moody (G-protein coupled receptor moody), Drosophila melanogaster

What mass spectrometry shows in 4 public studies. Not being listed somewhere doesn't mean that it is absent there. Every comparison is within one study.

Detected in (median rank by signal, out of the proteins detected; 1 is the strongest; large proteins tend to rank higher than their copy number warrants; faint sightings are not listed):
  head [#2600 of 5800 (2 studies, 1900 to 3200)]

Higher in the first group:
  POLγ exonuclease-deficient mtDNA mutator vs tamas wild-type control — fat body of third instar Drosophila melanogaster larvae — 2.6× (n=4)
  Lsp2 knockdown vs control — Drosophila melanogaster prepupae — 2.7× (n=6)